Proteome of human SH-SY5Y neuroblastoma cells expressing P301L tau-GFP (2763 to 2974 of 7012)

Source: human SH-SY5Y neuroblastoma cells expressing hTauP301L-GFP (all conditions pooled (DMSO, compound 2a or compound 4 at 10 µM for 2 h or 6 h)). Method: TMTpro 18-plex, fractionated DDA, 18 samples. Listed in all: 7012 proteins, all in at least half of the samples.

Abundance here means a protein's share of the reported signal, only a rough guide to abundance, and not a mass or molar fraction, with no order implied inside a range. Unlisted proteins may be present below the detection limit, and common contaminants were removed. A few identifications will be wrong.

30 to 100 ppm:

| Gene name | Name |
| --- | --- |
| AAGAB | Alpha- and gamma-adaptin-binding protein p34 |
| ABCB11 | Bile salt export pump |
| ACSL4 | Long-chain-fatty-acid--CoA ligase 4 |
| ADGRA2 | Adhesion G protein-coupled receptor A2 |
| AFG2B | ATPase family gene 2 protein homolog B |
| AKAP8L | A-kinase anchor protein 8-like |
| ALG5 | Dolichyl-phosphate beta-glucosyltransferase |
| ALK | ALK tyrosine kinase receptor |
| ALKBH5 | RNA demethylase ALKBH5 |
| APPL1 | DCC-interacting protein 13-alpha |
| ARAP3 | Arf-GAP with Rho-GAP domain, ANK repeat and PH domain-containing protein 3 |
| ARFGAP2 | ADP-ribosylation factor GTPase-activating protein 2 |
| ATG3 | Ubiquitin-like-conjugating enzyme ATG3 |
| ATL2 | Atlastin-2 |
| ATP6V0A2 | V-type proton ATPase 116 kDa subunit a 2 |
| BAG2 | BAG family molecular chaperone regulator 2 |
| BCHE | Cholinesterase |
| BCL7B | B-cell CLL/lymphoma 7 protein family member B |
| BLM | RecQ-like DNA helicase BLM |
| BPHL | Serine hydrolase BPHL |
| BRD1 | Bromodomain-containing protein 1 |
| BRD2 | Bromodomain-containing protein 2 |
| CAST | Calpastatin |
| CBR3 | Carbonyl reductase [NADPH] 3 |
| CCZ1/CCZ1B | Vacuolar fusion protein CCZ1 homolog |
| CDCA8 | Borealin |
| CEP131 | Centrosomal protein of 131 kDa |
| CEP97 | Centrosomal protein of 97 kDa |
| CERT1 | Ceramide transfer protein |
| CFAP298 | Cilia- and flagella-associated protein 298 |
| CHAF1B | Chromatin assembly factor 1 subunit B |
| CHGB | Secretogranin-1 |
| CHMP4A | Charged multivesicular body protein 4a |
| CHMP7 | Charged multivesicular body protein 7 |
| CHN1 | N-chimaerin |
| CHTOP | Chromatin target of PRMT1 protein |
| CMAS | N-acylneuraminate cytidylyltransferase |
| COA3 | Cytochrome c oxidase assembly factor 3 homolog, mitochondrial |
| CRLF3 | Cytokine receptor-like factor 3 |
| CRTAP | Cartilage-associated protein |
| CRYZL1 | Quinone oxidoreductase-like protein 1 |
| CTNNA2 | Catenin alpha-2 |
| CTSA | Lysosomal protective protein |
| CTSC | Dipeptidyl peptidase 1 |
| CYB5A | Cytochrome b5 |
| CYCS | Cytochrome c |
| DDI2 | Protein DDI1 homolog 2 |
| DICER1 | Endoribonuclease Dicer |
| DLGAP5 | Disks large-associated protein 5 |
| DMAP1 | DNA methyltransferase 1-associated protein 1 |
| DRG2 | Developmentally-regulated GTP-binding protein 2 |
| DUSP23 | Dual specificity protein phosphatase 23 |
| DUSP3 | Dual specificity protein phosphatase 3 |
| DYRK1A | Dual specificity tyrosine-phosphorylation-regulated kinase 1A |
| ECE1 | Endothelin-converting enzyme 1 |
| ECT2 | Protein ECT2 |
| EHMT1 | Histone-lysine N-methyltransferase EHMT1 |
| EMC8 | ER membrane protein complex subunit 8 |
| ERGIC1 | Endoplasmic reticulum-Golgi intermediate compartment protein 1 |
| EXOC3 | Exocyst complex component 3 |
| EXOSC3 | Exosome complex component RRP40 |
| EXOSC5 | Exosome complex component RRP46 |
| EXOSC9 | Exosome complex component RRP45 |
| EZH2 | Histone-lysine N-methyltransferase EZH2 |
| FADS2 | Acyl-CoA 6-desaturase |
| FAM136A | Protein FAM136A |
| FAM32A | Protein FAM32A |
| FIBP | Acidic fibroblast growth factor intracellular-binding protein |
| FKBP15 | FK506-binding protein 15 |
| FOXRED1 | FAD-dependent oxidoreductase domain-containing protein 1 |
| GAB2 | GRB2-associated-binding protein 2 |
| GATB | Glutamyl-tRNA(Gln) amidotransferase subunit B, mitochondrial |
| GBE1 | 1,4-alpha-glucan-branching enzyme |
| GET4 | Golgi to ER traffic protein 4 homolog |
| GINS3 | DNA replication complex GINS protein PSF3 |
| GNA11/GNA14 | Guanine nucleotide-binding protein subunit alpha-11 |
| GPN1 | GPN-loop GTPase 1 |
| GSE1 | Genetic suppressor element 1 |
| GSTT2B/GSTT2 | Glutathione S-transferase theta-2B |
| GTF2B | Transcription initiation factor IIB |
| GTF2E2 | Transcription initiation factor IIE subunit beta |
| HDAC1 | Histone deacetylase 1 |
| HEBP2 | Heme-binding protein 2 |
| HEXB | Beta-hexosaminidase subunit beta |
| HMMR | Hyaluronan mediated motility receptor |
| HMOX2 | Heme oxygenase 2 |
| HSD17B11 | Estradiol 17-beta-dehydrogenase 11 |
| INTS6 | Integrator complex subunit 6 |
| INTS7 | Integrator complex subunit 7 |
| JAM3 | Junctional adhesion molecule C |
| KCNQ1 | Potassium voltage-gated channel subfamily KQT member 1 |
| KCTD12 | BTB/POZ domain-containing protein KCTD12 |
| KIF13B | Kinesin-like protein KIF13B |
| KIF3A | Kinesin-like protein KIF3A |
| KMT2C | Histone-lysine N-methyltransferase 2C |
| LAMTOR4 | Ragulator complex protein LAMTOR4 |
| LARP4 | La-related protein 4 |
| LGALS3BP | Galectin-3-binding protein |
| LPCAT1 | Lysophosphatidylcholine acyltransferase 1 |
| LPGAT1 | Acyl-CoA:lysophosphatidylglycerol acyltransferase 1 |
| LRRC57 | Leucine-rich repeat-containing protein 57 |
| LSM2 | U6 snRNA-associated Sm-like protein LSm2 |
| LTN1 | E3 ubiquitin-protein ligase listerin |
| LTO1 | Protein LTO1 homolog |
| LZTFL1 | Leucine zipper transcription factor-like protein 1 |
| MBD1 | Methyl-CpG-binding domain protein 1 |
| MEIS1 | Homeobox protein Meis1 |
| MOB4 | MOB-like protein phocein |
| MRPL10 | Large ribosomal subunit protein uL10m |
| MRPL20 | Large ribosomal subunit protein bL20m |
| MRPL50 | Large ribosomal subunit protein mL50 |
| MRPS30 | Large ribosomal subunit protein mL65 |
| MT2A/MT1G | Metallothionein-2 |
| MTX1 | Metaxin-1 |
| MYCBP | c-Myc-binding protein |
| MYD88 | Myeloid differentiation primary response protein MyD88 |
| NAPB | Beta-soluble NSF attachment protein |
| NDUFA7 | NADH dehydrogenase [ubiquinone] 1 alpha subcomplex subunit 7 |
| NDUFAB1 | Acyl carrier protein, mitochondrial |
| NDUFAF3 | NADH dehydrogenase [ubiquinone] 1 alpha subcomplex assembly factor 3 |
| NFS1 | Cysteine desulfurase |
| NPM3 | Nucleoplasmin-3 |
| NPY | Pro-neuropeptide Y |
| NRAS | GTPase NRas |
| NSD1 | Histone-lysine N-methyltransferase, H3 lysine-36 specific |
| NSMCE3 | Non-structural maintenance of chromosomes element 3 homolog |
| NSUN6 | tRNA (cytosine(72)-C(5))-methyltransferase NSUN6 |
| NTMT1 | N-terminal Xaa-Pro-Lys N-methyltransferase 1 |
| NUFIP2 | FMR1-interacting protein NUFIP2 |
| PAAF1 | Proteasomal ATPase-associated factor 1 |
| PAK4 | Serine/threonine-protein kinase PAK 4 |
| PCF11 | Pre-mRNA cleavage complex 2 protein Pcf11 |
| PCID2 | PCI domain-containing protein 2 |
| PDHX | Pyruvate dehydrogenase protein X component, mitochondrial |
| PEA15 | Astrocytic phosphoprotein PEA-15 |
| PHF10 | PHD finger protein 10 |
| PIP4K2B | Phosphatidylinositol 5-phosphate 4-kinase type-2 beta |
| PLOD1 | Procollagen-lysine,2-oxoglutarate 5-dioxygenase 1 |
| PM20D2 | Xaa-Arg dipeptidase |
| POLE | DNA polymerase epsilon catalytic subunit A |
| POLR3A | DNA-directed RNA polymerase III subunit RPC1 |
| PPFIA1 | Liprin-alpha-1 |
| PPP4C | Serine/threonine-protein phosphatase 4 catalytic subunit |
| PRKRIP1 | PRKR-interacting protein 1 |
| PSMG2 | Proteasome assembly chaperone 2 |
| PTPN12 | Tyrosine-protein phosphatase non-receptor type 12 |
| QKI | KH domain-containing RNA-binding protein QKI |
| QRICH1 | Transcriptional regulator QRICH1 |
| QSER1 | Glutamine and serine-rich protein 1 |
| RAB11FIP1 | Rab11 family-interacting protein 1 |
| RAB39B | Ras-related protein Rab-39B |
| RAB3C | Ras-related protein Rab-3C |
| RAI1 | Retinoic acid-induced protein 1 |
| RASA4/RASA4B | Ras GTPase-activating protein 4 |
| RCOR3 | REST corepressor 3 |
| RER1 | Protein RER1 |
| RHOG | Rho-related GTP-binding protein RhoG |
| RNF2 | E3 ubiquitin-protein ligase RING2 |
| RNGTT | mRNA-capping enzyme |
| RRAGA | Ras-related GTP-binding protein A |
| RSU1 | Ras suppressor protein 1 |
| RWDD4 | RWD domain-containing protein 4 |
| SAP30 | Histone deacetylase complex subunit SAP30 |
| SBF1 | Myotubularin-related protein 5 |
| SBNO1 | Protein strawberry notch homolog 1 |
| SCAF11 | Protein SCAF11 |
| SCD | Stearoyl-CoA desaturase |
| SCLY | Selenocysteine lyase |
| SCPEP1 | Retinoid-inducible serine carboxypeptidase |
| SEC24A | Protein transport protein Sec24A |
| SIX3 | Homeobox protein SIX3 |
| SLC38A1 | Sodium-coupled neutral amino acid symporter 1 |
| SMG8 | Nonsense-mediated mRNA decay factor SMG8 |
| SPART | Spartin |
| SPAST | Spastin |
| SPCS3 | Signal peptidase complex subunit 3 |
| SPTLC2 | Serine palmitoyltransferase 2 |
| SRGAP2 | SLIT-ROBO Rho GTPase-activating protein 2 |
| SUDS3 | Sin3 histone deacetylase corepressor complex component SDS3 |
| SUMF2 | Inactive C-alpha-formylglycine-generating enzyme 2 |
| SUN1 | SUN domain-containing protein 1 |
| TBL2 | Transducin beta-like protein 2 |
| TBP/TBPL2 | TATA-box-binding protein |
| TCEAL4 | Transcription elongation factor A protein-like 4 |
| TERF2IP | Telomeric repeat-binding factor 2-interacting protein 1 |
| TMED2 | Transmembrane emp24 domain-containing protein 2 |
| TMEM43 | Transmembrane protein 43 |
| TOMM22 | Mitochondrial import receptor subunit TOM22 homolog |
| TP53I3 | Quinone oxidoreductase PIG3 |
| TRAPPC4 | Trafficking protein particle complex subunit 4 |
| TRIP11 | Thyroid receptor-interacting protein 11 |
| TRMT112 | Multifunctional methyltransferase subunit TRM112-like protein |
| TTC27 | Tetratricopeptide repeat protein 27 |
| TTI1 | TELO2-interacting protein 1 homolog |
| TUBB4A | Tubulin beta-4A chain |
| TWF1 | Twinfilin-1 |
| UAP1L1 | UDP-N-acetylhexosamine pyrophosphorylase-like protein 1 |
| UBA5 | Ubiquitin-like modifier-activating enzyme 5 |
| UBXN6 | UBX domain-containing protein 6 |
| URB1 | Nucleolar pre-ribosomal-associated protein 1 |
| USP24 | Ubiquitin carboxyl-terminal hydrolase 24 |
| VPS11 | Vacuolar protein sorting-associated protein 11 homolog |
| VPS16 | Vacuolar protein sorting-associated protein 16 homolog |
| VPS36 | Vacuolar protein-sorting-associated protein 36 |
| VPS50 | Syndetin |
| VPS51 | Vacuolar protein sorting-associated protein 51 homolog |
| WASH3P/WASH2P/WASHC1 | Putative WAS protein family homolog 3 |
| XRCC4 | DNA repair protein XRCC4 |
| ZBTB43 | Zinc finger and BTB domain-containing protein 43 |
| ZC3HAV1L | Zinc finger CCCH-type antiviral protein 1-like |
| ZMIZ1 | Zinc finger MIZ domain-containing protein 1 |
| ZNF384 | Zinc finger protein 384 |